Srpra – Signal recognition particle receptor subunit alpha in Mus musculus [Q9DBG7] (entries 1 to 195 of 391)

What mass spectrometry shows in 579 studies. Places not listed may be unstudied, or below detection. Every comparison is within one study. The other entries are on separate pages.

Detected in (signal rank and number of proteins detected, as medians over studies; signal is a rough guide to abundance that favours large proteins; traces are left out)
- NSC-34 cells	rank 130 of 6300 (1 study)
- B16-F10 cells	rank 440 of 7400 (1 study)
- pancreas	rank 440 of 7000 (3 studies, 180 to 560)
- B16 cells	rank 430 of 5600 (1 study)
- lacrimal gland	rank 220 of 1500 (1 study)
- N9 microglia	rank 470 of 6300 (1 study)
- submandibular gland	rank 380 of 3900 (1 study)
- lymph node T cells	rank 590 of 7000 (1 study)
- MH22a cells	rank 590 of 6300 (1 study)
- intestinal crypt (Paneth cell-enriched)	rank 250 of 1000 (1 study)
- colon epithelium (Mus musculus with Citrobacter rodentium)	rank 640 of 6300 (1 study)
- cortical astrocytes	rank 660 of 6500 (1 study)
- fibroblasts	rank 700 of 6400 (2 studies, 660 to 730)
- lung fibroblasts	rank 770 of 7100 (1 study)
- ML-1 cells	rank 780 of 7000 (1 study)
- gastric epithelial cells	rank 620 of 4400 (1 study)
- sublingual gland	rank 580 of 3900 (1 study)
- Paneth cells	rank 640 of 4600 (1 study)
- spermatogonia	rank 730 of 5900 (2 studies, 520 to 940)
- Paneth cells (Mus musculus with Salmonella enterica)	rank 650 of 4600 (1 study)
- E0771 cells	rank 810 of 6000 (1 study)
- diaphragm	rank 850 of 6100 (1 study)
- Neuro-2a cells	rank 910 of 6900 (3 studies, 600 to 1200)
- hepatoma cells	rank 1100 of 8600 (1 study)
- tear fluid	rank 430 of 1300 (2 studies, 130 to 730)
- granulosa cells	rank 670 of 3200 (1 study)
- embryo head	rank 1000 of 7400 (1 study)
- Th17 cells	rank 830 of 4600 (2 studies, 530 to 1100)
- colon epithelial cells	rank 860 of 4700 (5 studies, 580 to 1700)
- RAW264.7 cells (Mus musculus with Streptococcus suis)	rank 680 of 2800 (1 study)
- LLC cells	rank 1000 of 5500 (1 study)
- LM3 cells	rank 1100 of 5800 (1 study)
- KP-1 cells	rank 850 of 3600 (1 study)
- spermatocytes	rank 1200 of 7000 (1 study)
- KPK cells	rank 860 of 3700 (1 study)
- blastocyst	rank 950 of 4300 (4 studies, 610 to 2200)
- ileum	rank 1100 of 6100 (1 study)
- cardiomyocytes	rank 1100 of 5800 (2 studies, 980 to 1200)
- subcutaneous adipose tissue	rank 1400 of 8700 (1 study)
- RAW264.7 cells	rank 1100 of 5100 (4 studies, 890 to 1700)
- cancer-associated fibroblasts	rank 1200 of 5500 (1 study)
- hepatocytes	rank 990 of 3900 (5 studies, 670 to 2600)
- cardiac endothelial cells	rank 750 of 2100 (1 study)
- visceral adipose tissue	rank 1500 of 8700 (1 study)
- CLU177 cells	rank 1100 of 4100 (1 study)
- cytotoxic T cells	rank 1300 of 6600 (5 studies, 1100 to 1600)
- Th2 cells	rank 1400 of 7200 (2 studies, 1100 to 1700)
- IMG microglial cells	rank 1500 of 7700 (2 studies)
- CD8+ T cells	rank 1400 of 6500 (14 studies, middle half 900 to 2400)
- glomeruli	rank 1700 of 9700 (1 study)
- podocytes	rank 1300 of 5500 (2 studies, 980 to 1700)
- J774A.1 cells	rank 1400 of 5900 (1 study)
- Hoxb8 progenitor cells	rank 1300 of 4800 (1 study)
- activated B cells	rank 1600 of 7800 (2 studies, 1500 to 1800)
- muscle	rank 1100 of 3500 (2 studies, 960 to 1200)
- liver	rank 1300 of 4900 (82 studies, middle half 1000 to 1600)
- cecal submucosal edema	rank 850 of 2100 (1 study)
- T cells	rank 1500 of 6100 (3 studies, 1300 to 2100)
- proximal colon	rank 1500 of 5900 (1 study)
- blood progenitor cells	rank 1700 of 8300 (1 study)
- Y1 cells	rank 1100 of 3400 (1 study)
- MIN6 cells	rank 1500 of 5600 (2 studies, 1200 to 1800)
- primary myoblasts	rank 1400 of 5000 (2 studies, 880 to 1900)
- embryonic fibroblasts	rank 1400 of 5300 (24 studies, middle half 1100 to 2000)
- activated CD4+ T cells	rank 1300 of 4600 (2 studies, 990 to 1700)
- NIH-3T3 cells	rank 1400 of 5300 (6 studies, 970 to 2100)
- anterior presomitic mesoderm	rank 1700 of 7500 (1 study)
- immortalized macrophages	rank 1400 of 4900 (1 study)
- distal colon	rank 1500 of 6000 (1 study)
- tenocytes	rank 1600 of 6200 (1 study)
- Hoxb8-derived neutrophils	rank 1200 of 3900 (1 study)
- bEnd.3 cells	rank 1500 of 5300 (2 studies, 1400 to 1500)
- BV-2 cells	rank 1600 of 6100 (4 studies, 1400 to 2600)
- TtT/GF cells	rank 890 of 2000 (1 study)
- head	rank 1500 of 5800 (1 study)
- skeletal muscle	rank 1200 of 3200 (14 studies, middle half 1100 to 1900)
- pericytes	rank 1500 of 5000 (1 study)
- mast cells	rank 1700 of 6600 (1 study)
- pancreatic islets	rank 1600 of 5700 (6 studies, 930 to 2200)
- T-cell blasts	rank 1400 of 4100 (1 study)
- heart left ventricle	rank 1500 of 4600 (4 studies, 1000 to 2200)
- embryo	rank 1600 of 5400 (2 studies, 1500 to 1700)
- NCU10K cells	rank 1300 of 3600 (1 study)
- B cells	rank 1800 of 6800 (2 studies, 910 to 2700)
- lung adenocarcinoma cells	rank 1700 of 5500 (1 study)
- posterior presomitic mesoderm	rank 1900 of 7400 (1 study)
- preosteoclasts	rank 1700 of 5600 (1 study)
- somites	rank 2000 of 7500 (1 study)
- small intestine epithelium	rank 1500 of 4200 (2 studies, 1100 to 1800)
- prostate	rank 1300 of 3100 (2 studies, 910 to 1600)
- full-grown oocytes	rank 1400 of 3800 (2 studies, 1200 to 1600)
- naive CD4+ T cells	rank 1500 of 4200 (2 studies, 1000 to 1900)
- gastrocnemius muscle	rank 1400 of 3800 (4 studies, 1300 to 1800)
- activated splenocytes	rank 1600 of 5000 (1 study)
- Hoxb8-derived macrophages	rank 1700 of 5100 (2 studies, 1400 to 1900)
- triceps brachii muscle	rank 1000 of 2000 (1 study)
- BMA3.1A7 cells	rank 1700 of 5500 (1 study)
- C2C12 cells	rank 1800 of 6100 (2 studies, 1700 to 1900)
- alveolar type 2 cells	rank 1400 of 3700 (1 study)
- mini-oocytes	rank 1800 of 6000 (1 study)
- bone marrow-derived macrophages	rank 1500 of 4300 (12 studies, middle half 1000 to 2000)
- liver sinusoidal endothelial cells	rank 1900 of 6500 (1 study)
- lineage-negative bone marrow cells	rank 1500 of 4000 (1 study)
- muscle satellite cells	rank 1200 of 2700 (1 study)
- ovary	rank 2000 of 6900 (2 studies, 820 to 3200)
- spinal cord macrophages	rank 2200 of 8400 (1 study)
- cardiac outflow tract	rank 1900 of 6200 (1 study)
- dorsal root ganglion	rank 2200 of 7900 (3 studies, 1200 to 2300)
- macrophages	rank 1800 of 5500 (2 studies, 1600 to 2000)
- stomach	rank 2100 of 7700 (3 studies, 1700 to 2200)
- intestinal crypts	rank 1500 of 3800 (2 studies, 730 to 2300)
- cerebral microvessels	rank 1200 of 2300 (1 study)
- C2C12 myotubes	rank 1500 of 3800 (3 studies, 1300 to 2500)
- spinal cord neural stem cells	rank 1800 of 5400 (1 study)
- intestinal epithelial cells	rank 2100 of 7300 (1 study)
- calvarial osteoblasts	rank 1800 of 4800 (1 study)
- MII oocytes	rank 1800 of 5200 (2 studies, 1400 to 2300)
- lymph node fibroblastic reticular cells	rank 1300 of 2800 (1 study)
- right atrium	rank 1900 of 5500 (2 studies)
- lung tumor	rank 1800 of 5000 (2 studies, 1400 to 2200)
- left atrium	rank 1900 of 5300 (2 studies, 1700 to 2000)
- leukemia stem cells	rank 2000 of 6100 (2 studies, 1600 to 2400)
- MEF cells	rank 1800 of 5100 (1 study)
- tibialis anterior muscle	rank 1300 of 2500 (2 studies, 1200 to 1400)
- lung	rank 2000 of 6000 (16 studies, middle half 1400 to 2600)
- embryonic stem cells	rank 1800 of 4900 (26 studies, middle half 1400 to 2300)
- mIMCD-3 cells	rank 1900 of 5100 (2 studies, 1800 to 1900)
- MutuDC cells	rank 2100 of 6400 (1 study)
- glomerular endothelial cells	rank 1700 of 4000 (1 study)
- oocytes	rank 1800 of 4700 (2 studies, 1600 to 2100)
- pluripotent stem cells	rank 2200 of 7000 (1 study)
- immortalized bone marrow-derived macrophages	rank 1800 of 4300 (4 studies, 1600 to 2100)
- glomerulus	rank 1800 of 4200 (5 studies, 1200 to 3600)
- late 2-cell embryo	rank 2000 of 5200 (2 studies, 1500 to 2400)
- colon	rank 1800 of 4400 (8 studies, middle half 1500 to 2700)
- liver endothelial cells	rank 1800 of 4100 (1 study)
- AML12 cells	rank 2100 of 5800 (2 studies, 1600 to 2700)
- jejunum	rank 2100 of 5400 (3 studies, 2000 to 2400)
- cultured microglia	rank 2300 of 7000 (1 study)
- kidney tubules	rank 2200 of 6100 (2 studies, 2100 to 2300)
- hematopoietic progenitor cells	rank 2300 of 6600 (1 study)
- spleen	rank 2300 of 6600 (11 studies, middle half 1900 to 2600)
- skin	rank 2100 of 5500 (2 studies, 1800 to 2400)
- spleen B cells	rank 2200 of 5900 (2 studies, 1900 to 2500)
- natural killer cells	rank 1900 of 4600 (2 studies)
- cortical neurons	rank 2200 of 6000 (5 studies, 1800 to 3500)
- intestinal organoids	rank 2100 of 5300 (2 studies, 1800 to 2300)
- embryonic cerebral cortex	rank 2300 of 6200 (2 studies, 1900 to 2600)
- late 1-cell embryo	rank 2100 of 5200 (2 studies, 1500 to 2700)
- right ventricle	rank 2000 of 4900 (3 studies, 1800 to 2700)
- pre-B cells	rank 1600 of 3100 (1 study)
- sperm	rank 2000 of 4600 (2 studies, 1400 to 2600)
- soleus muscle	rank 2100 of 4900 (4 studies, 1900 to 2500)
- abscess interface (Mus musculus with Staphylococcus aureus)	rank 1400 of 2200 (1 study)
- forebrain	rank 2600 of 7600 (1 study)
- mesangial cells	rank 1800 of 3500 (1 study)
- testis	rank 2400 of 6600 (6 studies, 530 to 5300)
- bone marrow pro/pre-B cells	rank 1900 of 4200 (1 study)
- brain endothelial cells	rank 2000 of 4300 (5 studies, 880 to 3100)
- pulmonary artery smooth muscle cells	rank 1400 of 2200 (1 study)
- GT1-7 cells	rank 1800 of 3700 (1 study)
- iKras PDAC cells	rank 2200 of 5100 (1 study)
- Ba/F3 cells	rank 2200 of 5300 (2 studies, 2100 to 2400)
- CGR8 cells	rank 2400 of 6000 (1 study)
- activated T cells	rank 1500 of 2300 (1 study)
- kidney abscess (Mus musculus with Staphylococcus aureus)	rank 1400 of 2100 (1 study)
- bone marrow monocytes	rank 2000 of 4100 (1 study)
- retinal progenitor cells	rank 2100 of 4700 (1 study)
- splenic red pulp macrophages	rank 2500 of 6400 (1 study)
- tendon	rank 1900 of 3600 (1 study)
- MPC3 cells	rank 1600 of 2500 (1 study)
- CD4+ T cells	rank 2700 of 7100 (7 studies, 1100 to 3400)
- bone marrow	rank 2800 of 7600 (2 studies, 2600 to 2900)
- peritoneal macrophages	rank 2600 of 6800 (1 study)
- small cell lung cancer cells	rank 2400 of 5700 (1 study)
- skin fibroblasts	rank 2300 of 5400 (1 study)
- osteoclasts	rank 1900 of 3400 (1 study)
- blood basophils	rank 2000 of 3700 (1 study)
- Pfa1 embryonic fibroblasts	rank 1700 of 2800 (1 study)
- tail tendon	rank 1600 of 2300 (1 study)
- striatum	rank 2800 of 7800 (3 studies, 2400 to 3600)
- bone marrow neutrophils	rank 2000 of 4000 (3 studies, 2000 to 2200)
- muscle-tendon junction	rank 1900 of 3400 (1 study)
- inhibitory forebrain neurons	rank 2000 of 3800 (1 study)
- quadriceps muscle	rank 1800 of 3100 (3 studies, 1300 to 1900)
- γδT17 cells	rank 2500 of 6100 (1 study)
- cerebral cortex	rank 2800 of 7200 (3 studies, 1600 to 4300)
- kidney	rank 2500 of 5800 (16 studies, middle half 1600 to 2800)
- alveolar macrophages	rank 2100 of 4000 (1 study)
- neural stem cells	rank 2700 of 6500 (2 studies, 2200 to 3100)
- heart	rank 2200 of 4500 (17 studies, middle half 1600 to 2600)
- preMegE bone marrow progenitors	rank 2200 of 4200 (1 study)
- primary hepatocytes	rank 2400 of 4900 (2 studies, 1500 to 3200)
- bone marrow-derived dendritic cells	rank 1900 of 3200 (1 study)
- pancreatic cancer cells	rank 2900 of 7100 (1 study)